**Sez6, Seizure related 6 homolog, Rattus norvegicus**

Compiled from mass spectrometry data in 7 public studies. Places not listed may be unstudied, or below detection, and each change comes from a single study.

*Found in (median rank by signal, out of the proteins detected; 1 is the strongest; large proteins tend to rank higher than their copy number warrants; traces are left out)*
cerebrospinal fluid  rank 420 of 730 (2 studies, 280 to 560)
hippocampus  rank 4200 of 8500 (2 studies, 3600 to 4900)
frontal cortex  rank 4000 of 6700 (1 study)
neurointermediate lobe of pituitary  rank 5300 of 7800 (1 study)
INS-1E cells  rank 7000 of 10000 (1 study)